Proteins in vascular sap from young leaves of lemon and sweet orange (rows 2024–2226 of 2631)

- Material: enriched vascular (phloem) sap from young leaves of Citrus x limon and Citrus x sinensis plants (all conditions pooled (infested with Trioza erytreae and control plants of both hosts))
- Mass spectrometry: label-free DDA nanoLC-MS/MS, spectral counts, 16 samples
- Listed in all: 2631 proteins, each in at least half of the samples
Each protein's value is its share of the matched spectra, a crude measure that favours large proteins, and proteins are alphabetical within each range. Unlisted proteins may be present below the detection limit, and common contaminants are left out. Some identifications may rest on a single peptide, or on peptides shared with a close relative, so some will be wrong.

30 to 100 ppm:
- CISIN_1g000286mg, HECT domain-containing protein
- CISIN_1g000310mg, Tudor domain-containing protein
- CISIN_1g0003402mg, BAT2 N-terminal domain-containing protein
- CISIN_1g0005071mg, Uncharacterized protein
- CISIN_1g0005451mg, RSE1/DDB1/CPSF1 first beta-propeller domain-containing protein
- CISIN_1g000703mg, Uncharacterized protein
- CISIN_1g000858mg, AAA domain-containing protein
- CISIN_1g001380mg, Thioredoxin domain-containing protein
- CISIN_1g001584mg, Importin N-terminal domain-containing protein
- CISIN_1g0016972mg, Vps54 domain-containing protein
- CISIN_1g001803mg, AP3B1_C domain-containing protein
- CISIN_1g001847mg, LOV domain-containing protein
- CISIN_1g0029291mg, ABH1
- CISIN_1g003429mg, E3 UFM1-protein ligase 1 homolog
- CISIN_1g003478mg, Kinesin-like protein
- CISIN_1g0039771mg, Isoamylase 1-3-like C-terminal domain-containing protein
- CISIN_1g0039772mg, Aamy domain-containing protein
- CISIN_1g004453mg, CBM20 domain-containing protein
- CISIN_1g0053622mg, Protein transport protein SEC23
- CISIN_1g0053811mg, Geranylgeranyl transferase type-2 subunit alpha
- CISIN_1g005693mg, Protein kinase domain-containing protein
- CISIN_1g0059001mg, Molybdopterin molybdenumtransferase
- CISIN_1g005934mg, YTH domain-containing protein
- CISIN_1g0059652mg, ThiC-associated domain-containing protein
- CISIN_1g0063801mg, RRM domain-containing protein
- CISIN_1g0065122mg, FACT complex subunit SSRP1
- CISIN_1g0074092mg, poly(A)-specific ribonuclease
- CISIN_1g0080291mg, Purple acid phosphatase
- CISIN_1g008086mg, Beta-amylase
- CISIN_1g0083391mg, DUF4205 domain-containing protein
- CISIN_1g008389mg, Acetate/butyrate--CoA ligase AAE7, peroxisomal
- CISIN_1g008442mg, RRM domain-containing protein
- CISIN_1g008471mg, O-fucosyltransferase family protein
- CISIN_1g008567mg, CTP synthase
- CISIN_1g00870322mg, T-complex protein 1 subunit gamma
- CISIN_1g0089391mg, Uncharacterized protein
- CISIN_1g009077mg, 4-coumarate--CoA ligase
- CISIN_1g0091671mg, Cystathionine gamma-synthase
- CISIN_1g0095582mg, Beta-glucosidase
- CISIN_1g009854mg, Laccase
- CISIN_1g0098682mg, FGGY_N domain-containing protein
- CISIN_1g009992mg, PLD phosphodiesterase domain-containing protein
- CISIN_1g0101502mg, GAT domain-containing protein
- CISIN_1g010169mg, SUI1 domain-containing protein
- CISIN_1g010300mg, Dihydrolipoamide acetyltransferase component of pyruvate dehydrogenase complex
- CISIN_1g0104471mg, Mitochondrial-processing peptidase subunit alpha
- CISIN_1g0106562mg, Uncharacterized protein
- CISIN_1g010806mg, non-specific serine/threonine protein kinase
- CISIN_1g011116mg, 4-coumarate--CoA ligase
- CISIN_1g011252mg, Endoglucanase
- CISIN_1g011340mg, WRKY domain-containing protein
- CISIN_1g011457mg, WD_REPEATS_REGION domain-containing protein
- CISIN_1g0116922mg, TPR_REGION domain-containing protein
- CISIN_1g011693mg, RRM domain-containing protein
- CISIN_1g0117382mg, Carboxypeptidase
- CISIN_1g011914mg, ATPase_AAA_core domain-containing protein
- CISIN_1g012060mg, BTB_2 domain-containing protein
- CISIN_1g012396mg, Carboxypeptidase
- CISIN_1g012735mg, Glycosyltransferase
- CISIN_1g013002mg, Uncharacterized protein
- CISIN_1g013325mg, UBX domain-containing protein
- CISIN_1g013559mg, PCI domain-containing protein
- CISIN_1g013571mg, M20_dimer domain-containing protein
- CISIN_1g013671mg, MHD domain-containing protein
- CISIN_1g0137012mg, ATP-grasp domain-containing protein
- CISIN_1g013833mg, non-specific serine/threonine protein kinase
- CISIN_1g013856mg, AA_TRNA_LIGASE_II domain-containing protein
- CISIN_1g014007mg, Autophagy-related protein 18a
- CISIN_1g014614mg, Uncharacterized protein
- CISIN_1g015040mg, RRM domain-containing protein
- CISIN_1g015225mg, NTP_transferase domain-containing protein
- CISIN_1g015263mg, glucan endo-1,3-beta-D-glucosidase
- CISIN_1g0152642mg, Ubiquitin-like domain-containing protein
- CISIN_1g015454mg, RNA helicase
- CISIN_1g0159862mg, DUF642 domain-containing protein
- CISIN_1g016204mg, Uncharacterized protein
- CISIN_1g016226mg, Sulfite oxidase
- CISIN_1g0166122mg, cysteine-S-conjugate beta-lyase
- CISIN_1g016723mg, PRISE-like Rossmann-fold domain-containing protein
- CISIN_1g0169552mg, 3-hydroxyisobutyryl-CoA hydrolase
- CISIN_1g017067mg, Haloacid dehalogenase-like hydrolase domain-containing protein
- CISIN_1g017613mg, F-ATPase gamma subunit
- CISIN_1g018131mg, BURP domain-containing protein
- CISIN_1g018706mg, Water stress and hypersensitive response domain-containing protein
- CISIN_1g018751mg, Uncharacterized protein
- CISIN_1g018839mg, CTP_transf_like domain-containing protein
- CISIN_1g019012mg, PKS_ER domain-containing protein
- CISIN_1g019020mg, Pollen Ole e 1 allergen and extensin family protein
- CISIN_1g0192782mg, PEROXIDASE_4 domain-containing protein
- CISIN_1g019433mg, Protein kinase domain-containing protein
- CISIN_1g020104mg, Epimerase domain-containing protein
- CISIN_1g020203mg, LRRNT_2 domain-containing protein
- CISIN_1g020294mg, Protein-ribulosamine 3-kinase, chloroplastic
- CISIN_1g020299mg, Aldo_ket_red domain-containing protein
- CISIN_1g0204062mg, Abhydrolase_3 domain-containing protein
- CISIN_1g020448mg, Pirin-like protein
- CISIN_1g0206351mg, PEROXIDASE_4 domain-containing protein
- CISIN_1g020798mg, WD_REPEATS_REGION domain-containing protein
- CISIN_1g020921mg, PsbP domain-containing protein
- CISIN_1g021184mg, AB hydrolase-1 domain-containing protein
- CISIN_1g021247mg, WD_REPEATS_REGION domain-containing protein
- CISIN_1g021307mg, Xyloglucan endotransglucosylase/hydrolase
- CISIN_1g021436mg, Cytochrome b561 and DOMON domain-containing protein
- CISIN_1g021527mg, Uncharacterized protein
- CISIN_1g021661mg, Methyltransf_11 domain-containing protein
- CISIN_1g0217031mg, Ferritin
- CISIN_1g0218221mg, Amino_oxidase domain-containing protein
- CISIN_1g0219392mg, Serine/threonine-protein phosphatase
- CISIN_1g022221mg, C3H1-type domain-containing protein
- CISIN_1g022335mg, (21S)-21-acetoxyl-apo-melianone synthase SDR
- CISIN_1g022492mg, Xyloglucan endotransglucosylase/hydrolase
- CISIN_1g022634mg, Formyl_trans_N domain-containing protein
- CISIN_1g0229931mg, PHB domain-containing protein
- CISIN_1g023340mg, GUN4 domain-containing protein
- CISIN_1g023414mg, Fe2OG dioxygenase domain-containing protein
- CISIN_1g023433mg, Chalcone_isomerase domain-containing protein
- CISIN_1g023670mg, Succinate dehydrogenase [ubiquinone] iron-sulfur subunit, mitochondrial
- CISIN_1g023873mg, Chitin-binding type-1 domain-containing protein
- CISIN_1g024343mg, tRNA-binding domain-containing protein
- CISIN_1g024461mg, PCI domain-containing protein
- CISIN_1g024852mg, PPM-type phosphatase domain-containing protein
- CISIN_1g0249061mg, RNase_PH domain-containing protein
- CISIN_1g025173mg, ADH_N domain-containing protein
- CISIN_1g025333mg, TatD related DNase
- CISIN_1g0258792mg, Isochorismatase domain-containing protein
- CISIN_1g026011mg, Glutathione peroxidase
- CISIN_1g026047mg, FAS1 domain-containing protein
- CISIN_1g026049mg, MSP domain-containing protein
- CISIN_1g026067mg, Large ribosomal subunit protein uL13c
- CISIN_1g026393mg, Cytochrome b5 heme-binding domain-containing protein
- CISIN_1g026457mg, Caffeoyl-CoA O-methyltransferase
- CISIN_1g026764mg, 60S ribosomal protein L6
- CISIN_1g026944mg, Uncharacterized protein
- CISIN_1g027062mg, Glutamine amidotransferase type-1 domain-containing protein
- CISIN_1g027415mg, VQ domain-containing protein
- CISIN_1g027677mg, Longin domain-containing protein
- CISIN_1g0277592mg, Longin domain-containing protein
- CISIN_1g027763mg, Uncharacterized protein
- CISIN_1g028237mg, Uncharacterized protein
- CISIN_1g028434mg, PMEI domain-containing protein
- CISIN_1g028783mg, Ribosomal protein L19
- CISIN_1g029230mg, LIM zinc-binding domain-containing protein
- CISIN_1g029238mg, PMEI domain-containing protein
- CISIN_1g029844mg, Trafficking protein particle complex subunit
- CISIN_1g0298452mg, Uncharacterized protein
- CISIN_1g030201mg, PUA domain-containing protein
- CISIN_1g030283mg, HMG box domain-containing protein
- CISIN_1g030297mg, PRISE-like Rossmann-fold domain-containing protein
- CISIN_1g031256mg, Peptidyl-prolyl cis-trans isomerase
- CISIN_1g031385mg, Peptidyl-prolyl cis-trans isomerase
- CISIN_1g031440mg, 4HBT domain-containing protein
- CISIN_1g0316531mg, 40S ribosomal protein S15
- CISIN_1g031668mg, Bet_v_1 domain-containing protein
- CISIN_1g031940mg, Mago nashi
- CISIN_1g032330mg, Single-stranded DNA binding protein Ssb-like OB fold domain-containing protein
- CISIN_1g033458mg, AAI domain-containing protein
- CISIN_1g033674mg, GST C-terminal domain-containing protein
- CISIN_1g033693mg, HMA domain-containing protein
- CISIN_1g033914mg, Alcohol dehydrogenase-like C-terminal domain-containing protein
- CISIN_1g033970mg, Small ribosomal subunit protein uS17c
- CISIN_1g034158mg, Enoyl-CoA hydratase
- CISIN_1g034411mg, Ribosomal protein L37
- CISIN_1g035630mg, NMT domain-containing protein
- CISIN_1g035766mg, FMN_red domain-containing protein
- CISIN_1g0357982mg, ATP-dependent Clp protease proteolytic subunit
- CISIN_1g035907mg, 60S ribosomal protein L27
- CISIN_1g035972mg, Peptidase A1 domain-containing protein
- CISIN_1g036128mg, Abhydrolase_3 domain-containing protein
- CISIN_1g036327mg, Amidase domain-containing protein
- CISIN_1g036744mg, Mitochondrial pyruvate carrier
- CISIN_1g037166mg, Amidase domain-containing protein
- CISIN_1g037279mg, Inositol-tetrakisphosphate 1-kinase
- CISIN_1g037779mg, SOR_SNZ domain-containing protein
- CISIN_1g038434mg, Uncharacterized protein
- CISIN_1g038932mg, Uncharacterized protein
- CISIN_1g0391202mg, galactinol--sucrose galactosyltransferase
- CISIN_1g039189mg, S-protein homolog
- CISIN_1g039298mg, Ribosomal protein S11
- CISIN_1g039717mg, Phytocyanin domain-containing protein
- CISIN_1g040104mg, ADH_zinc_N domain-containing protein
- CISIN_1g0401422mg, HGTP_anticodon domain-containing protein
- CISIN_1g040244mg, Root cap
- CISIN_1g040291mg, Uncharacterized protein
- CISIN_1g0403992mg, C-CAP/cofactor C-like domain-containing protein
- CISIN_1g0404353mg, NPC1_N domain-containing protein
- CISIN_1g040792mg, Uncharacterized protein
- CISIN_1g041207mg, 60S ribosomal protein L13
- CISIN_1g0415182mg, Methylcrotonoyl-CoA carboxylase subunit alpha, mitochondrial
- CISIN_1g042154mg, Pentacotripeptide-repeat region of PRORP domain-containing protein
- CISIN_1g042270mg, Peptidase_M16_M domain-containing protein
- CISIN_1g042287mg, 40S ribosomal protein S30
- CISIN_1g042987mg, Glycosyltransferase
- CISIN_1g043946mg, Uncharacterized protein
- CISIN_1g044026mg, mRNA-decapping enzyme-like protein
- CISIN_1g044697mg, Uncharacterized protein
- CISIN_1g0450232mg, Adaptin_N domain-containing protein
- CISIN_1g045281mg, Glycosyltransferase
- CISIN_1g0453992mg, MI domain-containing protein
- CISIN_1g046067mg, GRAS domain-containing protein
- CISIN_1g046258mg, Chaperone protein ClpB1
- CISIN_1g0468212mg, Aminotransferase class IV
- CISIN_1g0475442mg, Glutamine amidotransferase type-1 domain-containing protein
- CISIN_1g048400mg, Threonine dehydratase